Bos taurus Myosin IE (MYO1E)

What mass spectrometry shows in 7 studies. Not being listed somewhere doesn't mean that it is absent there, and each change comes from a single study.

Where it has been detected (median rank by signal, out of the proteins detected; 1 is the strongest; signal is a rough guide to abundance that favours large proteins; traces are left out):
• granulosa cells  rank 770 of 4100 (1 study)
• MDBK cells  rank 1200 of 3100 (1 study)
• MDBK cells (Bos taurus with Caprine alphaherpesvirus 1)  rank 1300 of 3100 (1 study)
• kidney  rank 1700 of 5200 (1 study)
• blastocyst  rank 1200 of 2200 (2 studies, 960 to 1400)
• 4-6 cell embryo  rank 1000 of 1600 (1 study)
• arcuate nucleus  rank 2000 of 4300 (1 study)
• myoblasts  rank 2700 of 4800 (1 study)